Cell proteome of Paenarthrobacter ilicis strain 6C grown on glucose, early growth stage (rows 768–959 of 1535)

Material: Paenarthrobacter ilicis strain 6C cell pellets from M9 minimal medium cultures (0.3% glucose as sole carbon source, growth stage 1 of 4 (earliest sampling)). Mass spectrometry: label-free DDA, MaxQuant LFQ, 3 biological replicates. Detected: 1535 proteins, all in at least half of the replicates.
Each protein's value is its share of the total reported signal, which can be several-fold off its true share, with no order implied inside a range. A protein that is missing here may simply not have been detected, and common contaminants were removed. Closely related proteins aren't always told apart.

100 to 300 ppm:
{"Id": "chromosome_prot_GMCHHGAN_000180_170[locu", "Name": "serine hydrolase domain-containing protein"}
{"Id": "chromosome_prot_GMCHHGAN_000574_559[locu", "Name": "hypothetical protein"}
{"Id": "chromosome_prot_GMCHHGAN_003467_3392[loc", "Name": "helix-turn-helix domain-containing protein"}
{"Id": "dhaL", "Name": "dihydroxyacetone kinase subunit DhaL"}
{"Id": "ftsH", "Name": "ATP-dependent zinc metalloprotease FtsH"}
{"Id": "glgP", "Name": "alpha-glucan family phosphorylase"}
{"Id": "rapZ", "Name": "RNase adapter RapZ"}

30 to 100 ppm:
{"Gene or accession": "aceA", "Description": "isocitrate lyase"}
{"Gene or accession": "arc", "Description": "proteasome ATPase"}
{"Gene or accession": "argS", "Description": "arginine--tRNA ligase"}
{"Gene or accession": "chromosome_prot_GMCHHGAN_000028_26[locus", "Description": "protein kinase"}
{"Gene or accession": "chromosome_prot_GMCHHGAN_000032_30[locus", "Description": "FHA domain-containing protein"}
{"Gene or accession": "chromosome_prot_GMCHHGAN_000056_53[locus", "Description": "D-arabinono-1,4-lactone oxidase"}
{"Gene or accession": "chromosome_prot_GMCHHGAN_000062_59[locus", "Description": "glutathione S-transferase family protein"}
{"Gene or accession": "chromosome_prot_GMCHHGAN_000063_60[locus", "Description": "HAD family hydrolase"}
{"Gene or accession": "chromosome_prot_GMCHHGAN_000071_68[locus", "Description": "YdeI/OmpD-associated family protein"}
{"Gene or accession": "chromosome_prot_GMCHHGAN_000074_71[locus", "Description": "dihydrofolate reductase family protein"}
{"Gene or accession": "chromosome_prot_GMCHHGAN_000085_82[locus", "Description": "Type 1 glutamine amidotransferase-like domain-containing protein"}
{"Gene or accession": "chromosome_prot_GMCHHGAN_000144_135[locu", "Description": "CsbD family protein"}
{"Gene or accession": "chromosome_prot_GMCHHGAN_000192_182[locu", "Description": "SDR family oxidoreductase"}
{"Gene or accession": "chromosome_prot_GMCHHGAN_000206_196[locu", "Description": "ABC transporter substrate-binding protein"}
{"Gene or accession": "chromosome_prot_GMCHHGAN_000247_237[locu", "Description": "hypothetical protein"}
{"Gene or accession": "chromosome_prot_GMCHHGAN_000255_245[locu", "Description": "hypothetical protein"}
{"Gene or accession": "chromosome_prot_GMCHHGAN_000266_256[locu", "Description": "MFS transporter"}
{"Gene or accession": "chromosome_prot_GMCHHGAN_000268_258[locu", "Description": "hypothetical protein"}
{"Gene or accession": "chromosome_prot_GMCHHGAN_000269_259[locu", "Description": "hypothetical protein"}
{"Gene or accession": "chromosome_prot_GMCHHGAN_000289_279[locu", "Description": "glycoside hydrolase family 65 protein"}
{"Gene or accession": "chromosome_prot_GMCHHGAN_000331_321[locu", "Description": "LamB/YcsF family protein"}
{"Gene or accession": "chromosome_prot_GMCHHGAN_000407_394[locu", "Description": "carbohydrate ABC transporter permease"}
{"Gene or accession": "chromosome_prot_GMCHHGAN_000410_397[locu", "Description": "exodeoxyribonuclease III"}
{"Gene or accession": "chromosome_prot_GMCHHGAN_000445_432[locu", "Description": "AMP-binding protein"}
{"Gene or accession": "chromosome_prot_GMCHHGAN_000466_453[locu", "Description": "LacI family DNA-binding transcriptional regulator"}
{"Gene or accession": "chromosome_prot_GMCHHGAN_000484_471[locu", "Description": "uracil-DNA glycosylase"}
{"Gene or accession": "chromosome_prot_GMCHHGAN_000507_494[locu", "Description": "NADP-dependent oxidoreductase"}
{"Gene or accession": "chromosome_prot_GMCHHGAN_000522_509[locu", "Description": "DUF1801 domain-containing protein"}
{"Gene or accession": "chromosome_prot_GMCHHGAN_000551_538[locu", "Description": "SSI family serine proteinase inhibitor"}
{"Gene or accession": "chromosome_prot_GMCHHGAN_000583_568[locu", "Description": "DsbA family oxidoreductase"}
{"Gene or accession": "chromosome_prot_GMCHHGAN_000584_569[locu", "Description": "GNAT family N-acetyltransferase"}
{"Gene or accession": "chromosome_prot_GMCHHGAN_000600_585[locu", "Description": "Gfo/Idh/MocA family protein"}
{"Gene or accession": "chromosome_prot_GMCHHGAN_000644_629[locu", "Description": "hypothetical protein"}
{"Gene or accession": "chromosome_prot_GMCHHGAN_000687_671[locu", "Description": "NAD(P)/FAD-dependent oxidoreductase"}
{"Gene or accession": "chromosome_prot_GMCHHGAN_000755_732[locu", "Description": "FAD-linked oxidase C-terminal domain-containing protein"}
{"Gene or accession": "chromosome_prot_GMCHHGAN_000805_781[locu", "Description": "flagellar assembly protein FliW"}
{"Gene or accession": "chromosome_prot_GMCHHGAN_000846_822[locu", "Description": "DUF4268 domain-containing protein"}
{"Gene or accession": "chromosome_prot_GMCHHGAN_000861_837[locu", "Description": "uracil-DNA glycosylase"}
{"Gene or accession": "chromosome_prot_GMCHHGAN_000869_845[locu", "Description": "response regulator transcription factor"}
{"Gene or accession": "chromosome_prot_GMCHHGAN_000881_857[locu", "Description": "M23 family metallopeptidase"}
{"Gene or accession": "chromosome_prot_GMCHHGAN_000885_861[locu", "Description": "DUF6457 domain-containing protein"}
{"Gene or accession": "chromosome_prot_GMCHHGAN_000890_866[locu", "Description": "hypothetical protein"}
{"Gene or accession": "chromosome_prot_GMCHHGAN_000891_867[locu", "Description": "hypothetical protein"}
{"Gene or accession": "chromosome_prot_GMCHHGAN_000914_889[locu", "Description": "deoxyribose-phosphate aldolase"}
{"Gene or accession": "chromosome_prot_GMCHHGAN_000916_891[locu", "Description": "CoA-acylating methylmalonate-semialdehyde dehydrogenase"}
{"Gene or accession": "chromosome_prot_GMCHHGAN_000917_892[locu", "Description": "sugar phosphate isomerase/epimerase family protein"}
{"Gene or accession": "chromosome_prot_GMCHHGAN_000971_946[locu", "Description": "MSMEG_6728 family protein"}
{"Gene or accession": "chromosome_prot_GMCHHGAN_001066_1041[loc", "Description": "amidohydrolase"}
{"Gene or accession": "chromosome_prot_GMCHHGAN_001068_1043[loc", "Description": "organic hydroperoxide resistance protein"}
{"Gene or accession": "chromosome_prot_GMCHHGAN_001069_1044[loc", "Description": "NADP-dependent oxidoreductase"}
{"Gene or accession": "chromosome_prot_GMCHHGAN_001071_1046[loc", "Description": "ABC transporter ATP-binding protein"}
{"Gene or accession": "chromosome_prot_GMCHHGAN_001084_1059[loc", "Description": "S8 family serine peptidase"}
{"Gene or accession": "chromosome_prot_GMCHHGAN_001123_1097[loc", "Description": "TIGR03089 family protein"}
{"Gene or accession": "chromosome_prot_GMCHHGAN_001124_1098[loc", "Description": "WhiB family transcriptional regulator"}
{"Gene or accession": "chromosome_prot_GMCHHGAN_001126_1100[loc", "Description": "DUF5719 family protein"}
{"Gene or accession": "chromosome_prot_GMCHHGAN_001134_1108[loc", "Description": "TIGR01906 family membrane protein"}
{"Gene or accession": "chromosome_prot_GMCHHGAN_001183_1156[loc", "Description": "arsenate reductase ArsC"}
{"Gene or accession": "chromosome_prot_GMCHHGAN_001207_1180[loc", "Description": "acyl-CoA carboxylase subunit beta"}
{"Gene or accession": "chromosome_prot_GMCHHGAN_001287_1258[loc", "Description": "glycosyltransferase"}
{"Gene or accession": "chromosome_prot_GMCHHGAN_001357_1327[loc", "Description": "MoaD/ThiS family protein"}
{"Gene or accession": "chromosome_prot_GMCHHGAN_001377_1347[loc", "Description": "MarR family winged helix-turn-helix transcriptional regulator"}
{"Gene or accession": "chromosome_prot_GMCHHGAN_001421_1391[loc", "Description": "arginine repressor"}
{"Gene or accession": "chromosome_prot_GMCHHGAN_001424_1394[loc", "Description": "maleylpyruvate isomerase family mycothiol-dependent enzyme"}
{"Gene or accession": "chromosome_prot_GMCHHGAN_001469_1435[loc", "Description": "long-chain fatty acid--CoA ligase"}
{"Gene or accession": "chromosome_prot_GMCHHGAN_001495_1461[loc", "Description": "FtsQ-type POTRA domain-containing protein"}
{"Gene or accession": "chromosome_prot_GMCHHGAN_001498_1464[loc", "Description": "YggS family pyridoxal phosphate-dependent enzyme"}
{"Gene or accession": "chromosome_prot_GMCHHGAN_001554_1519[loc", "Description": "nucleoid-associated protein"}
{"Gene or accession": "chromosome_prot_GMCHHGAN_001611_1576[loc", "Description": "hypothetical protein"}
{"Gene or accession": "chromosome_prot_GMCHHGAN_001641_1599[loc", "Description": "RsmB/NOP family class I SAM-dependent RNA methyltransferase"}
{"Gene or accession": "chromosome_prot_GMCHHGAN_001656_1614[loc", "Description": "HGxxPAAW family protein"}
{"Gene or accession": "chromosome_prot_GMCHHGAN_001717_1674[loc", "Description": "flavin reductase family protein"}
{"Gene or accession": "chromosome_prot_GMCHHGAN_001809_1766[loc", "Description": "L-threonylcarbamoyladenylate synthase"}
{"Gene or accession": "chromosome_prot_GMCHHGAN_001844_1801[loc", "Description": "HAD hydrolase-like protein"}
{"Gene or accession": "chromosome_prot_GMCHHGAN_001932_1888[loc", "Description": "HAD family hydrolase"}
{"Gene or accession": "chromosome_prot_GMCHHGAN_001978_1934[loc", "Description": "DUF3043 domain-containing protein"}
{"Gene or accession": "chromosome_prot_GMCHHGAN_002038_1994[loc", "Description": "hypothetical protein"}
{"Gene or accession": "chromosome_prot_GMCHHGAN_002046_2002[loc", "Description": "peptidylprolyl isomerase"}
{"Gene or accession": "chromosome_prot_GMCHHGAN_002059_2015[loc", "Description": "type 1 glutamine amidotransferase"}
{"Gene or accession": "chromosome_prot_GMCHHGAN_002064_2020[loc", "Description": "HIT domain-containing protein"}
{"Gene or accession": "chromosome_prot_GMCHHGAN_002092_2048[loc", "Description": "ROK family transcriptional regulator"}
{"Gene or accession": "chromosome_prot_GMCHHGAN_002160_2109[loc", "Description": "D-2-hydroxyacid dehydrogenase"}
{"Gene or accession": "chromosome_prot_GMCHHGAN_002162_2111[loc", "Description": "IclR family transcriptional regulator"}
{"Gene or accession": "chromosome_prot_GMCHHGAN_002179_2127[loc", "Description": "DUF2469 domain-containing protein"}
{"Gene or accession": "chromosome_prot_GMCHHGAN_002194_2142[loc", "Description": "glucose-6-phosphate dehydrogenase"}
{"Gene or accession": "chromosome_prot_GMCHHGAN_002231_2177[loc", "Description": "MBL fold metallo-hydrolase"}
{"Gene or accession": "chromosome_prot_GMCHHGAN_002240_2186[loc", "Description": "FtsX-like permease family protein"}
{"Gene or accession": "chromosome_prot_GMCHHGAN_002247_2193[loc", "Description": "hypothetical protein"}
{"Gene or accession": "chromosome_prot_GMCHHGAN_002254_2197[loc", "Description": "ABC transporter substrate-binding protein"}
{"Gene or accession": "chromosome_prot_GMCHHGAN_002259_2202[loc", "Description": "transglutaminase family protein"}
{"Gene or accession": "chromosome_prot_GMCHHGAN_002299_2242[loc", "Description": "DUF2017 domain-containing protein"}
{"Gene or accession": "chromosome_prot_GMCHHGAN_002301_2244[loc", "Description": "nicotinate phosphoribosyltransferase"}
{"Gene or accession": "chromosome_prot_GMCHHGAN_002357_2299[loc", "Description": "HIT family protein"}
{"Gene or accession": "chromosome_prot_GMCHHGAN_002358_2300[loc", "Description": "NAD(P)-dependent alcohol dehydrogenase"}
{"Gene or accession": "chromosome_prot_GMCHHGAN_002361_2303[loc", "Description": "MBL fold metallo-hydrolase"}
{"Gene or accession": "chromosome_prot_GMCHHGAN_002372_2314[loc", "Description": "DoxX family membrane protein"}
{"Gene or accession": "chromosome_prot_GMCHHGAN_002383_2324[loc", "Description": "peptidoglycan DD-metalloendopeptidase family protein"}
{"Gene or accession": "chromosome_prot_GMCHHGAN_002433_2374[loc", "Description": "hypothetical protein"}
{"Gene or accession": "chromosome_prot_GMCHHGAN_002473_2412[loc", "Description": "amino acid ABC transporter ATP-binding protein"}
{"Gene or accession": "chromosome_prot_GMCHHGAN_002476_2415[loc", "Description": "LLM class flavin-dependent oxidoreductase"}
{"Gene or accession": "chromosome_prot_GMCHHGAN_002511_2450[loc", "Description": "TetR/AcrR family transcriptional regulator"}
{"Gene or accession": "chromosome_prot_GMCHHGAN_002522_2461[loc", "Description": "PHP domain-containing protein"}
{"Gene or accession": "chromosome_prot_GMCHHGAN_002524_2463[loc", "Description": "general stress protein"}
{"Gene or accession": "chromosome_prot_GMCHHGAN_002525_2464[loc", "Description": "CBS domain-containing protein"}
{"Gene or accession": "chromosome_prot_GMCHHGAN_002531_2470[loc", "Description": "O-methyltransferase"}
{"Gene or accession": "chromosome_prot_GMCHHGAN_002535_2474[loc", "Description": "TIGR00730 family Rossman fold protein"}
{"Gene or accession": "chromosome_prot_GMCHHGAN_002552_2491[loc", "Description": "ABC transporter ATP-binding protein"}
{"Gene or accession": "chromosome_prot_GMCHHGAN_002565_2504[loc", "Description": "4-hydroxy-3-methylbut-2-enyl diphosphate reductase"}
{"Gene or accession": "chromosome_prot_GMCHHGAN_002576_2515[loc", "Description": "NUDIX hydrolase"}
{"Gene or accession": "chromosome_prot_GMCHHGAN_002594_2533[loc", "Description": "PadR family transcriptional regulator"}
{"Gene or accession": "chromosome_prot_GMCHHGAN_002635_2573[loc", "Description": "formate--tetrahydrofolate ligase"}
{"Gene or accession": "chromosome_prot_GMCHHGAN_002693_2631[loc", "Description": "aminoacyl-tRNA deacylase"}
{"Gene or accession": "chromosome_prot_GMCHHGAN_002839_2772[loc", "Description": "demethylmenaquinone methyltransferase"}
{"Gene or accession": "chromosome_prot_GMCHHGAN_002873_2806[loc", "Description": "glycosyltransferase"}
{"Gene or accession": "chromosome_prot_GMCHHGAN_002906_2839[loc", "Description": "S9 family peptidase"}
{"Gene or accession": "chromosome_prot_GMCHHGAN_002920_2853[loc", "Description": "GNAT family protein"}
{"Gene or accession": "chromosome_prot_GMCHHGAN_002942_2875[loc", "Description": "histidine phosphatase family protein"}
{"Gene or accession": "chromosome_prot_GMCHHGAN_002952_2885[loc", "Description": "3-deoxy-7-phosphoheptulonate synthase"}
{"Gene or accession": "chromosome_prot_GMCHHGAN_002974_2907[loc", "Description": "LacI family DNA-binding transcriptional regulator"}
{"Gene or accession": "chromosome_prot_GMCHHGAN_002976_2909[loc", "Description": "alpha-hydroxy-acid oxidizing protein"}
{"Gene or accession": "chromosome_prot_GMCHHGAN_002992_2925[loc", "Description": "GNAT family N-acetyltransferase"}
{"Gene or accession": "chromosome_prot_GMCHHGAN_003004_2937[loc", "Description": "hypothetical protein"}
{"Gene or accession": "chromosome_prot_GMCHHGAN_003027_2959[loc", "Description": "helix-turn-helix domain-containing protein"}
{"Gene or accession": "chromosome_prot_GMCHHGAN_003050_2982[loc", "Description": "NAD-dependent malic enzyme"}
{"Gene or accession": "chromosome_prot_GMCHHGAN_003101_3033[loc", "Description": "hypothetical protein"}
{"Gene or accession": "chromosome_prot_GMCHHGAN_003102_3034[loc", "Description": "hypothetical protein"}
{"Gene or accession": "chromosome_prot_GMCHHGAN_003136_3068[loc", "Description": "integrase"}
{"Gene or accession": "chromosome_prot_GMCHHGAN_003175_3107[loc", "Description": "phosphoribosylanthranilate isomerase"}
{"Gene or accession": "chromosome_prot_GMCHHGAN_003195_3127[loc", "Description": "VOC family protein"}
{"Gene or accession": "chromosome_prot_GMCHHGAN_003248_3180[loc", "Description": "methyltransferase domain-containing protein"}
{"Gene or accession": "chromosome_prot_GMCHHGAN_003253_3185[loc", "Description": "aldo/keto reductase"}
{"Gene or accession": "chromosome_prot_GMCHHGAN_003342_3273[loc", "Description": "threonine/serine dehydratase"}
{"Gene or accession": "chromosome_prot_GMCHHGAN_003350_3281[loc", "Description": "LLM class flavin-dependent oxidoreductase"}
{"Gene or accession": "chromosome_prot_GMCHHGAN_003351_3282[loc", "Description": "DUF1684 domain-containing protein"}
{"Gene or accession": "chromosome_prot_GMCHHGAN_003394_3319[loc", "Description": "hypothetical protein"}
{"Gene or accession": "chromosome_prot_GMCHHGAN_003407_3332[loc", "Description": "FadR/GntR family transcriptional regulator"}
{"Gene or accession": "chromosome_prot_GMCHHGAN_003464_3389[loc", "Description": "PTS mannitol transporter subunit IICBA"}
{"Gene or accession": "chromosome_prot_GMCHHGAN_003491_3416[loc", "Description": "dihydrolipoamide acetyltransferase family protein"}
{"Gene or accession": "chromosome_prot_GMCHHGAN_003559_3484[loc", "Description": "MarR family transcriptional regulator"}
{"Gene or accession": "chromosome_prot_GMCHHGAN_003600_3525[loc", "Description": "alpha/beta fold hydrolase"}
{"Gene or accession": "chromosome_prot_GMCHHGAN_003615_3540[loc", "Description": "LLM class flavin-dependent oxidoreductase"}
{"Gene or accession": "chromosome_prot_GMCHHGAN_003630_3555[loc", "Description": "VOC family protein"}
{"Gene or accession": "chromosome_prot_GMCHHGAN_003679_3604[loc", "Description": "hypothetical protein"}
{"Gene or accession": "chromosome_prot_GMCHHGAN_003743_3667[loc", "Description": "NUDIX hydrolase"}
{"Gene or accession": "coaD", "Description": "pantetheine-phosphate adenylyltransferase"}
{"Gene or accession": "dhaM", "Description": "dihydroxyacetone kinase phosphoryl donor subunit DhaM"}
{"Gene or accession": "dusB", "Description": "tRNA dihydrouridine synthase DusB"}
{"Gene or accession": "fliS", "Description": "flagellar export chaperone FliS"}
{"Gene or accession": "folB", "Description": "dihydroneopterin aldolase"}
{"Gene or accession": "gcl", "Description": "glyoxylate carboligase"}
{"Gene or accession": "glp", "Description": "gephyrin-like molybdotransferase Glp"}
{"Gene or accession": "hisD", "Description": "histidinol dehydrogenase"}
{"Gene or accession": "hisI", "Description": "phosphoribosyl-AMP cyclohydrolase"}
{"Gene or accession": "ilvA", "Description": "threonine ammonia-lyase"}
{"Gene or accession": "iolC", "Description": "5-dehydro-2-deoxygluconokinase"}
{"Gene or accession": "lgt", "Description": "prolipoprotein diacylglyceryl transferase"}
{"Gene or accession": "mmsB", "Description": "3-hydroxyisobutyrate dehydrogenase"}
{"Gene or accession": "modA", "Description": "molybdate ABC transporter substrate-binding protein"}
{"Gene or accession": "msrA", "Description": "peptide-methionine (S)-S-oxide reductase MsrA"}
{"Gene or accession": "mtr", "Description": "mycothione reductase"}
{"Gene or accession": "mtrA", "Description": "MtrAB system response regulator MtrA"}
{"Gene or accession": "murC", "Description": "UDP-N-acetylmuramate--L-alanine ligase"}
{"Gene or accession": "nrdR", "Description": "transcriptional regulator NrdR"}
{"Gene or accession": "obgE", "Description": ""}
{"Gene or accession": "pcaC", "Description": "4-carboxymuconolactone decarboxylase"}
{"Gene or accession": "pPANIL_6C_prot_GMCHHGAN_003759_3683[locu", "Description": "hypothetical protein"}
{"Gene or accession": "pPANIL_6C_prot_GMCHHGAN_003766_3690[locu", "Description": "DUF3806 domain-containing protein"}
{"Gene or accession": "pPANIL_6C_prot_GMCHHGAN_003810_3734[locu", "Description": "heavy-metal-associated domain-containing protein"}
{"Gene or accession": "pPANIL_6C_prot_GMCHHGAN_003843_3767[locu", "Description": "FAD-dependent oxidoreductase"}
{"Gene or accession": "pPANIL_6C_prot_GMCHHGAN_003853_3777[locu", "Description": "substrate-binding domain-containing protein"}
{"Gene or accession": "pPANIL_6C_prot_GMCHHGAN_003865_3789[locu", "Description": "hypothetical protein"}
{"Gene or accession": "pPANIL_6C_prot_GMCHHGAN_003874_3798[locu", "Description": "hypothetical protein"}
{"Gene or accession": "prcA", "Description": "proteasome subunit alpha"}
{"Gene or accession": "prcB", "Description": "proteasome subunit beta"}
{"Gene or accession": "prmC", "Description": "peptide chain release factor N(5)-glutamine methyltransferase"}
{"Gene or accession": "rdgB", "Description": "RdgB/HAM1 family non-canonical purine NTP pyrophosphatase"}
{"Gene or accession": "recA", "Description": "recombinase RecA"}
{"Gene or accession": "recN", "Description": "DNA repair protein RecN"}
{"Gene or accession": "recR", "Description": "recombination mediator RecR"}
{"Gene or accession": "sdhC", "Description": "succinate dehydrogenase, cytochrome b556 subunit"}
{"Gene or accession": "treS", "Description": "maltose alpha-D-glucosyltransferase"}
{"Gene or accession": "trmD", "Description": "tRNA (guanosine(37)-N1)-methyltransferase TrmD"}
{"Gene or accession": "trpD", "Description": "anthranilate phosphoribosyltransferase"}
{"Gene or accession": "tsaE", "Description": "tRNA (adenosine(37)-N6)-threonylcarbamoyltransferase complex ATPase subunit type 1 TsaE"}
{"Gene or accession": "uraD", "Description": "2-oxo-4-hydroxy-4-carboxy-5-ureidoimidazoline decarboxylase"}
{"Gene or accession": "valS", "Description": "valine--tRNA ligase"}